# Proteome of cytokine-induced equine endometrial myofibroblasts before co-culture (rows 1–358 of 3229)

Endometrosis is a fibrotic disease of the mare's endometrium in which stromal cells turn into contractile, matrix-producing myofibroblasts. Here, fibroblasts isolated from the endometrium of healthy mares were serum-starved and then turned into myofibroblasts with a 24-hour cocktail of TGF-β1, TNF-α, IL-6 and IL-1β. Whole-cell protein extracts were taken just before the cells were co-cultured with endometrial mesenchymal stem cells.

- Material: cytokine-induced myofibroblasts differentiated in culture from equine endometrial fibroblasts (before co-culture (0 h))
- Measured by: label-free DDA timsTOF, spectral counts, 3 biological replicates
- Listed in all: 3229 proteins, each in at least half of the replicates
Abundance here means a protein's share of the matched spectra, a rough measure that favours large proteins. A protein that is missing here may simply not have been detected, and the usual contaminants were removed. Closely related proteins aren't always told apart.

rank,gene,protein,share (ppm),found in
1,ACTG1,"Actin, cytoplasmic 2",11000,3/3
2,FLNA,Filamin A,9400,3/3
3,AHNAK,AHNAK nucleoprotein,6900,3/3
4,FN1,Fibronectin,6700,3/3
5,VIM,Vimentin,5000,3/3
6,PLEC,Plectin,4900,3/3
7,FLNB,Filamin B,4700,3/3
8,TLN1,Talin 1,4600,3/3
9,HSPA5,78 kDa glucose-regulated protein,4400,3/3
10,TUBB,Tubulin beta chain,4100,3/3
11,HSPA8,Heat shock cognate 71 kDa protein,4000,3/3
12,ENO1,phosphopyruvate hydratase,3800,3/3
13,VCL,Vinculin,3700,3/3
14,ACTG2,"Actin, gamma-enteric smooth muscle",3600,3/3
15,CALD1,Caldesmon 1,3500,3/3
16,ACTN4,Alpha-actinin-4,3500,3/3
17,PDIA3,Protein disulfide-isomerase,3400,3/3
18,VCP,Transitional endoplasmic reticulum ATPase,3400,3/3
19,DYNC1H1,Dynein cytoplasmic 1 heavy chain 1,3300,3/3
20,ANXA5,Annexin,3200,3/3
21,ANXA1,Annexin A1,3100,3/3
22,TAGLN2,Transgelin,3100,3/3
23,PKM,Pyruvate kinase,3100,3/3
24,MSN,Moesin,3100,3/3
25,LMNA,Lamin A/C,3000,3/3
26,ANXA2,Annexin,3000,3/3
27,EEF2,Eukaryotic translation elongation factor 2,2900,3/3
28,HSP90B1,Endoplasmin,2900,3/3
29,FLNC,Filamin C,2800,3/3
30,MYH10,Myosin heavy chain 10,2700,3/3
31,HSP90AA1,Heat shock protein HSP 90-alpha,2700,3/3
32,COL1A1,Collagen type I alpha 1 chain,2600,3/3
33,PGK1,Phosphoglycerate kinase 1,2600,3/3
34,MYOF,Myoferlin,2500,3/3
35,GAPDH,Glyceraldehyde-3-phosphate dehydrogenase,2500,3/3
36,A0A9L0S410,Elongation factor 1-alpha,2500,3/3
37,PPIA,Peptidyl-prolyl cis-trans isomerase,2500,3/3
38,CLTC,Clathrin heavy chain,2500,3/3
39,WARS1,"Tryptophan--tRNA ligase, cytoplasmic",2500,3/3
40,LAMC1,Laminin subunit gamma 1,2400,3/3
41,TAGLN,Transgelin,2400,3/3
42,ALDOA,Fructose-bisphosphate aldolase,2400,3/3
43,PLS3,Plastin-3,2300,3/3
44,DPYSL3,Dihydropyrimidinase like 3,2300,3/3
45,CALR,Calreticulin,2300,3/3
46,DPYSL2,Dihydropyrimidinase-related protein 2,2200,3/3
47,P4HB,Protein disulfide-isomerase,2200,3/3
48,GDI2,Rab GDP dissociation inhibitor,2200,3/3
49,UBA1,Ubiquitin-like modifier-activating enzyme 1,2100,3/3
50,LOC100051370,Myosin light chain 12A,2100,3/3
51,NES,Nestin,2100,3/3
52,AKAP12,A-kinase anchoring protein 12,2100,3/3
53,FBN1,Fibrillin 1,2100,3/3
54,SERPINH1,Serpin H1,2100,3/3
55,TNC,Tenascin C,2100,3/3
56,LGALS1,Galectin,2000,3/3
57,CAT,Catalase,2000,3/3
58,MYL6,Myosin light chain 6,2000,3/3
59,PRDX6,Peroxiredoxin-6,1900,3/3
60,SPTBN1,Spectrin beta chain,1900,3/3
61,MAP4,Microtubule-associated protein,1900,3/3
62,ANXA6,Annexin,1900,3/3
63,TPI1,Triosephosphate isomerase,1900,3/3
64,MYH11,Myosin-11,1900,3/3
65,TPM4,Tropomyosin alpha-4 chain,1900,3/3
66,ACTB,"Actin, cytoplasmic 1",1900,3/3
67,HSPD1,"60 kDa heat shock protein, mitochondrial",1800,3/3
68,TUBA4A,Tubulin alpha chain,1800,3/3
69,ATP5F1B,ATP synthase subunit beta,1800,3/3
70,GANAB,Glucosidase II alpha subunit,1800,3/3
71,MAP1B,Microtubule associated protein 1B,1700,3/3
72,A0A9L0S0G6,"Actin, cytoplasmic 2",1700,3/3
73,HYOU1,Hypoxia up-regulated protein 1,1700,3/3
74,ITGB1,Integrin beta,1700,3/3
75,MMP14,Matrix metalloproteinase-14,1700,3/3
76,CFL1,Cofilin-1,1700,3/3
77,SPTAN1,"Spectrin alpha, non-erythrocytic 1",1700,3/3
78,SERPINB6,Serpin B6,1600,3/3
79,PDIA4,Protein disulfide-isomerase A4,1600,3/3
80,CKAP4,Cytoskeleton associated protein 4,1600,3/3
81,CTSB,Cathepsin B,1600,3/3
82,CTSD,Cathepsin D,1600,3/3
83,STIP1,Stress-induced-phosphoprotein 1,1600,3/3
84,GSN,Gelsolin,1600,3/3
85,HNRNPA2B1,Heterogeneous nuclear ribonucleoproteins A2/B1,1600,3/3
86,GARS1,Glycine--tRNA ligase,1600,3/3
87,CNDP2,Cytosolic non-specific dipeptidase,1500,3/3
88,TPM1,Tropomyosin alpha-1 chain,1500,3/3
89,HSPA9,"Stress-70 protein, mitochondrial",1500,3/3
90,SERPINE1,Plasminogen activator inhibitor 1,1500,3/3
91,SND1,Staphylococcal nuclease domain-containing protein,1500,3/3
92,CALM1,Calmodulin 1,1500,3/3
93,AARS1,Alanine--tRNA ligase,1500,3/3
94,PRDX1,Peroxiredoxin-1,1500,3/3
95,HNRNPA1,Heterogeneous nuclear ribonucleoprotein A-like protein,1500,3/3
96,EPRS1,Glutamyl-prolyl-tRNA synthetase 1,1400,3/3
97,YWHAZ,14-3-3 protein zeta/delta,1400,3/3
98,GLUD1,"Glutamate dehydrogenase 1, mitochondrial",1400,3/3
99,IPO5,Importin 5,1400,3/3
100,LAMB1,Laminin subunit beta 1,1400,3/3
101,COL6A3,Collagen type VI alpha 3 chain,1400,3/3
102,HNRNPK,Heterogeneous nuclear ribonucleoprotein K,1400,3/3
103,ACLY,ATP-citrate synthase,1400,3/3
104,PEBP1,Phosphatidylethanolamine-binding protein 1,1400,3/3
105,KCTD12,Potassium channel tetramerization domain containing 12,1400,3/3
106,ATIC,Bifunctional purine biosynthesis protein ATIC,1400,3/3
107,NME2,Nucleoside diphosphate kinase,1400,3/3
108,WDR1,WD repeat domain 1,1400,3/3
109,PDIA6,Protein disulfide-isomerase A6,1400,3/3
110,H2BC21,Histone H2B,1300,3/3
111,CCT3,T-complex protein 1 subunit gamma,1300,3/3
112,CCT2,T-complex protein 1 subunit beta,1300,3/3
113,LOC100072592,Purine nucleoside phosphorylase,1300,3/3
114,COL1A2,Collagen type I alpha 2 chain,1300,3/3
115,HSPA4,Heat shock 70 kDa protein 4,1300,3/3
116,GDI1,Rab GDP dissociation inhibitor,1300,3/3
117,MDH2,Malate dehydrogenase,1300,3/3
118,HSP90AB1,Heat shock protein HSP 90-beta,1300,3/3
119,IDH1,isocitrate dehydrogenase (NADP(+)),1300,3/3
120,COL3A1,Collagen type III alpha 1 chain,1300,3/3
121,G6PD,Glucose-6-phosphate 1-dehydrogenase,1300,3/3
122,COPA,Coatomer subunit alpha,1300,3/3
123,PGD,"6-phosphogluconate dehydrogenase, decarboxylating",1300,3/3
124,DES,Desmin,1300,3/3
125,RRBP1,Ribosome binding protein 1,1200,3/3
126,CANX,Calnexin,1200,3/3
127,H2AC10,Histone H4,1200,3/3
128,LPP,LIM domain containing preferred translocation partner in lipoma,1200,3/3
129,PRKCSH,Glucosidase 2 subunit beta,1200,3/3
130,BASP1,Brain abundant membrane attached signal protein 1,1200,3/3
131,PDLIM5,PDZ and LIM domain 5,1200,3/3
132,NPM1,Nucleophosmin,1200,3/3
133,RTN4,Reticulon,1200,3/3
134,CAP1,Adenylyl cyclase-associated protein,1200,3/3
135,HDGF,Heparin binding growth factor,1200,3/3
136,PTBP1,Polypyrimidine tract-binding protein 1,1200,3/3
137,COL7A1,Collagen type VII alpha 1 chain,1200,3/3
138,NONO,Non-POU domain containing octamer binding,1200,3/3
139,TXNRD1,"Thioredoxin reductase 1, cytoplasmic",1200,3/3
140,LAP3,Cytosol aminopeptidase,1200,3/3
141,ANXA4,Annexin,1200,3/3
142,CAPG,"Capping actin protein, gelsolin like",1200,3/3
143,PGM1,Phosphoglucomutase-1,1200,3/3
144,EIF4A1,Eukaryotic initiation factor 4A-I,1200,3/3
145,A0A3Q2HRV7,Profilin,1200,3/3
146,MYO1C,Myosin IC,1200,3/3
147,KHSRP,KH-type splicing regulatory protein,1200,3/3
148,CAPN2,Calpain-2 catalytic subunit,1100,3/3
149,RCN3,Reticulocalbin 3,1100,3/3
150,YBX1,Y-box-binding protein 1,1100,3/3
151,A0A9L0SLD8,NmrA-like domain-containing protein,1100,3/3
152,CTSK,Cathepsin K,1100,3/3
153,FASN,Fatty acid synthase,1100,3/3
154,CSRP1,Cysteine and glycine-rich protein 1,1100,3/3
155,FERMT2,FERM domain containing kindlin 2,1100,3/3
156,DDX17,RNA helicase,1100,3/3
157,HDLBP,High density lipoprotein binding protein,1100,3/3
158,TARS1,threonine--tRNA ligase,1100,3/3
159,VCAN,Versican core protein,1100,3/3
160,GPI,Glucose-6-phosphate isomerase,1100,3/3
161,A0A9L0S2L4,AHNAK nucleoprotein 2,1100,3/3
162,SEPTIN9,Septin 9,1100,3/3
163,KIF5B,Kinesin-like protein,1100,3/3
164,G3BP1,G3BP stress granule assembly factor 1,1100,3/3
165,HSPB1,Heat shock protein beta-1,1100,3/3
166,A0A3Q2I9R9,Glutathione S-transferase,1100,3/3
167,HSPA1A,Heat shock 70kDa protein 1A,1100,3/3
168,CLIC4,Chloride intracellular channel protein,1100,3/3
169,GPNMB,Glycoprotein nmb,1100,3/3
170,ITGA5,Integrin subunit alpha 5,1100,3/3
171,PGM2,Phosphoglucomutase 2,1100,3/3
172,PXDN,Peroxidasin,1100,3/3
173,MAN2B1,Alpha-mannosidase,1000,3/3
174,MYH9,Myosin-9,1000,3/3
175,EEF1G,Elongation factor 1-gamma,1000,3/3
176,RNH1,Ribonuclease inhibitor,1000,3/3
177,TNKS1BP1,Tankyrase 1 binding protein 1,1000,3/3
178,PYGL,"Alpha-1,4 glucan phosphorylase",1000,3/3
179,LOC100059533,Glutathione S-transferase,1000,3/3
180,SDCBP,Syndecan binding protein,1000,3/3
181,HNRNPA3,RRM domain-containing protein,1000,3/3
182,PSMD1,26S proteasome non-ATPase regulatory subunit 1,1000,3/3
183,YARS1,Tyrosine--tRNA ligase,1000,3/3
184,CCT8,T-complex protein 1 subunit theta,1000,3/3
185,TXN,Thioredoxin,1000,3/3
186,TKT,Transketolase,1000,3/3
187,CTNNA1,Catenin alpha-1,990,3/3
188,GLG1,Golgi apparatus protein 1,990,3/3
189,HTRA1,HtrA serine peptidase 1,990,3/3
190,SPARC,SPARC,990,3/3
191,ATP1A1,Sodium/potassium-transporting ATPase subunit alpha-1,980,3/3
192,CLIP1,CAP-Gly domain containing linker protein 1,980,3/3
193,DBN1,Drebrin 1,980,3/3
194,PLOD2,procollagen-lysine 5-dioxygenase,980,3/3
195,NPEPPS,Aminopeptidase,980,3/3
196,CCT5,T-complex protein 1 subunit epsilon,970,3/3
197,NASP,Aldo-keto reductase family 1 member A1,970,3/3
198,ABCC1,Multidrug resistance-associated protein 1,970,3/3
199,EEF1B2,Eukaryotic translation elongation factor 1 beta 2,950,3/3
200,PLOD3,procollagen-lysine 5-dioxygenase,950,3/3
201,PABPC1,Polyadenylate-binding protein,950,3/3
202,PDCD6IP,Programmed cell death 6 interacting protein,950,3/3
203,ARHGDIA,Rho GDP-dissociation inhibitor 1,940,3/3
204,NIBAN2,Niban apoptosis regulator 2,940,3/3
205,VPS35,Vacuolar protein sorting-associated protein 35,940,3/3
206,P4HA2,procollagen-proline 4-dioxygenase,940,3/3
207,YWHAQ,14-3-3 protein theta,940,3/3
208,TXNDC5,protein disulfide-isomerase,940,3/3
209,CAPZB,F-actin-capping protein subunit beta,930,3/3
210,MRC2,Mannose receptor C type 2,930,3/3
211,PPP1R12A,Protein phosphatase 1 regulatory subunit,930,3/3
212,PPP1CA,Serine/threonine-protein phosphatase,930,3/3
213,DBNL,Drebrin like,920,3/3
214,ACTR2,Actin-related protein 2,920,3/3
215,KPNB1,Karyopherin subunit beta 1,920,3/3
216,YWHAB,14-3-3 protein beta/alpha,920,3/3
217,EHD2,EH domain containing 2,910,3/3
218,HSPH1,Heat shock protein 105 kDa,910,3/3
219,FSCN1,Fascin,910,3/3
220,NUCB1,Nucleobindin-1,900,3/3
221,RPSA,Small ribosomal subunit protein uS2,900,3/3
222,PPIB,peptidylprolyl isomerase,900,3/3
223,LDHA,L-lactate dehydrogenase,890,2/3
224,FTH1,Ferritin heavy chain,890,3/3
225,CAST,Calpastatin,890,3/3
226,RPN1,Dolichyl-diphosphooligosaccharide--protein glycosyltransferase subunit 1,880,3/3
227,COPB1,Coatomer subunit beta,880,3/3
228,ACTR3,Actin-related protein 3,880,3/3
229,HNRNPL,Heteroous nuclear ribonucleoprotein L,880,3/3
230,PALLD,"Palladin, cytoskeletal associated protein",870,3/3
231,TUBB6,Tubulin beta chain,870,3/3
232,HSPG2,Heparan sulfate proteoglycan 2,860,3/3
233,FBLIM1,Filamin binding LIM protein 1,860,3/3
234,SQSTM1,Sequestosome 1,860,3/3
235,SARS1,serine--tRNA ligase,850,3/3
236,FOLR1,Folate receptor-like domain-containing protein,850,3/3
237,COL6A1,Collagen type VI alpha 1 chain,850,3/3
238,SCARB2,Scavenger receptor class B member 2,850,3/3
239,RACK1,Small ribosomal subunit protein RACK1,850,3/3
240,EIF3A,Eukaryotic translation initiation factor 3 subunit A,840,3/3
241,PSMC2,26S proteasome regulatory subunit 7,840,3/3
242,HMGB1,High mobility group protein B1,840,3/3
243,PPP2R1A,Protein phosphatase 2 scaffold subunit Aalpha,840,3/3
244,PTK7,Protein tyrosine kinase 7 (inactive),840,3/3
245,S100A4,Protein S100,840,3/3
246,HNRNPU,Heteroous nuclear ribonucleoprotein U,840,3/3
247,CTNND1,Catenin delta 1,840,3/3
248,MARCKS,Myristoylated alanine-rich C-kinase substrate,840,3/3
249,RARS1,"Arginine--tRNA ligase, cytoplasmic",830,3/3
250,UGGT1,UDP-glucose glycoprotein glucosyltransferase 1,830,3/3
251,FBLN2,Fibulin 2,830,3/3
252,F6YRE0,Tubulin alpha chain,830,3/3
253,USO1,General vesicular transport factor p115,830,3/3
254,ERP44,Endoplasmic reticulum protein 44,830,3/3
255,NANS,N-acetylneuraminate synthase,820,3/3
256,PYGB,"Alpha-1,4 glucan phosphorylase",820,3/3
257,ATP5F1A,ATP synthase subunit alpha,820,3/3
258,P4HA1,Prolyl 4-hydroxylase subunit alpha-1,820,3/3
259,CAPZA1,F-actin-capping protein subunit alpha,820,3/3
260,CAND1,Cullin-associated NEDD8-dissociated protein 1,810,3/3
261,PARK7,protein deglycase,810,3/3
262,LASP1,LIM and SH3 domain protein 1,810,3/3
263,SEC23A,Protein transport protein SEC23,810,3/3
264,UCHL1,Ubiquitin carboxyl-terminal hydrolase isozyme L1,810,3/3
265,VAT1,Vesicle amine transport 1,810,3/3
266,GNS,N-acetylglucosamine-6-sulfatase,800,3/3
267,LDHB,L-lactate dehydrogenase,800,3/3
268,CNN1,Calponin,790,3/3
269,SEC24D,"SEC24 homolog D, COPII coat complex component",790,3/3
270,ERO1A,ERO1-like protein alpha,790,3/3
271,SRSF1,Serine/arginine-rich splicing factor 1,790,3/3
272,GFPT1,glutamine--fructose-6-phosphate transaminase (isomerizing),790,3/3
273,EPB41L2,Erythrocyte membrane protein band 4.1 like 2,790,3/3
274,ITGA3,Integrin subunit alpha 3,780,3/3
275,THBS1,Thrombospondin 1,780,3/3
276,PREP,Prolyl endopeptidase,780,3/3
277,RPN2,Dolichyl-diphosphooligosaccharide--protein glycosyltransferase subunit 2,770,3/3
278,VDAC1,Voltage-dependent anion-selective channel protein 1,770,3/3
279,STAT1,Signal transducer and activator of transcription,770,3/3
280,TPR,Nucleoprotein TPR,770,3/3
281,ALDOC,Fructose-bisphosphate aldolase,760,3/3
282,CCT7,T-complex protein 1 subunit eta,760,3/3
283,CCT4,T-complex protein 1 subunit delta,760,3/3
284,SERPINB9,Serpin family B member 9,750,3/3
285,PSMC3,"Proteasome 26S subunit, ATPase 3",750,3/3
286,ARPC1B,Actin-related protein 2/3 complex subunit,750,3/3
287,PSMC1,"Proteasome 26S subunit, ATPase 1",750,3/3
288,ASPH,Aspartate beta-hydroxylase,750,3/3
289,SEPTIN2,Septin,750,3/3
290,COL6A2,Collagen type VI alpha 2 chain,750,3/3
291,COPG1,Coatomer subunit gamma,740,3/3
292,COPB2,Coatomer subunit beta',740,3/3
293,CLIC1,Chloride intracellular channel 1,740,3/3
294,EEF1D,Elongation factor 1-delta,740,3/3
295,CRIP2,Cysteine-rich protein 2,740,3/3
296,SEPTIN7,Septin,740,3/3
297,HNRNPD,Heterogeneous nuclear ribonucleoprotein D,740,3/3
298,MTHFD1,"C-1-tetrahydrofolate synthase, cytoplasmic",740,3/3
299,TPM2,Tropomyosin beta chain,730,3/3
300,GSTM3,Glutathione S-transferase,730,3/3
301,PRPF8,Pre-mRNA processing factor 8,730,3/3
302,IARS1,isoleucine--tRNA ligase,730,3/3
303,EIF3B,Eukaryotic translation initiation factor 3 subunit B,730,3/3
304,ADK,Adenosine kinase,730,3/3
305,LARS1,leucine--tRNA ligase,720,3/3
306,SNX9,Sorting nexin,720,3/3
307,ECM1,Extracellular matrix protein 1,720,3/3
308,H2AC19,Histone H2A,720,3/3
309,HNRNPAB,Heteroous nuclear ribonucleoprotein A/B,720,3/3
310,NARS1,"Asparagine--tRNA ligase, cytoplasmic",710,3/3
311,KTN1,Kinectin 1,710,3/3
312,GAA,Lysosomal alpha-glucosidase,710,3/3
313,ALDH1L2,10-formyltetrahydrofolate dehydrogenase,710,3/3
314,SOD1,Superoxide dismutase [Cu-Zn],710,3/3
315,PAK2,non-specific serine/threonine protein kinase,710,3/3
316,GOT2,Aspartate aminotransferase,710,3/3
317,PRMT1,type I protein arginine methyltransferase,710,3/3
318,HNRNPUL2,Heterogeneous nuclear ribonucleoprotein U like 2,700,3/3
319,RTCB,RNA-splicing ligase RtcB homolog,700,3/3
320,UGDH,UDP-glucose 6-dehydrogenase,700,3/3
321,RPS3,Small ribosomal subunit protein uS3,700,3/3
322,AHCY,Adenosylhomocysteinase,700,3/3
323,EIF4G1,Eukaryotic translation initiation factor 4 gamma 1,700,3/3
324,ZYX,Zyxin,690,3/3
325,SERPINE2,Serpin family E member 2,690,3/3
326,XPNPEP1,X-prolyl aminopeptidase 1,690,3/3
327,DCTN1,Dynactin subunit 1,690,3/3
328,RPLP2,Large ribosomal subunit protein P2,690,3/3
329,HK1,Hexokinase-1,680,3/3
330,NUDC,Nuclear migration protein nudC,680,3/3
331,DDB1,DNA damage-binding protein 1,680,3/3
332,SH3GL1,Endophilin-A2,680,3/3
333,GBA1,Glucosylceramidase,680,3/3
334,PRDX4,thioredoxin-dependent peroxiredoxin,680,3/3
335,SEC31A,Protein transport protein Sec31A,680,3/3
336,MVP,Major vault protein,680,3/3
337,MAP1A,Microtubule associated protein 1A,670,3/3
338,EIF5A,Eukaryotic translation initiation factor 5A-1,670,3/3
339,VASP,Vasodilator stimulated phosphoprotein,670,3/3
340,COL5A1,Collagen type V alpha 1 chain,670,3/3
341,PA2G4,Proliferation-associated 2G4,670,3/3
342,RCN1,Reticulocalbin 1,670,3/3
343,ACO2,"Aconitate hydratase, mitochondrial",670,3/3
344,LMAN1,"Lectin, mannose binding 1",670,3/3
345,SOD2,Superoxide dismutase,670,3/3
346,TXNL1,Thioredoxin like 1,660,3/3
347,MFGE8,Milk fat globule EGF and factor V/VIII domain containing,660,3/3
348,EMILIN1,Elastin microfibril interfacer 1,660,3/3
349,CARS1,"Cysteine--tRNA ligase, cytoplasmic",660,3/3
350,LTBP2,Latent transforming growth factor beta binding protein 2,660,3/3
351,KLC1,Kinesin light chain,650,3/3
352,PSMC6,"Proteasome 26S subunit, ATPase 6",650,3/3
353,PI4KA,E2 ubiquitin-conjugating enzyme,650,3/3
354,ANXA11,Annexin,650,3/3
355,RAI14,Retinoic acid induced 14,650,3/3
356,CTSV,Cathepsin V,650,3/3
357,RPS3A,Small ribosomal subunit protein eS1,650,3/3
358,TCP1,T-complex protein 1 subunit alpha,640,3/3

The top of the list is cytoskeletal and adhesion machinery (actin, filamins, talin, vinculin, plectin), joined by smooth-muscle-type contractile proteins typical of myofibroblasts, such as enteric gamma-actin (ACTG2), caldesmon and transgelin, along with non-muscle myosin heavy chain 10. Fibronectin and type I collagen rank high, consistent with a matrix-producing phenotype.